HECT domain E3 ubiquitin protein ligase 1 (HECTD1), Bos taurus

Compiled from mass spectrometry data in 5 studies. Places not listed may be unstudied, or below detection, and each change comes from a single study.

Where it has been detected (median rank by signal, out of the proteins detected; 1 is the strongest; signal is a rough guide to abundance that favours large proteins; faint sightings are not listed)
submandibular gland  no. 720 of 3100 (1 study)
MDBK cells (Bos taurus with Caprine alphaherpesvirus 1)  no. 1200 of 3100 (1 study)
MDBK cells  no. 1200 of 3100 (1 study)
granulosa cells  no. 2200 of 4100 (1 study)
myoblasts  no. 2600 of 4800 (1 study)
kidney  no. 3400 of 5200 (1 study)

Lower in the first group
primary bovine myoblast lines derived from skeletal muscle and expanded in culture; conventional differentiation medium vs undifferentiated myoblasts in myoblast medium: 1.4-fold (n=2)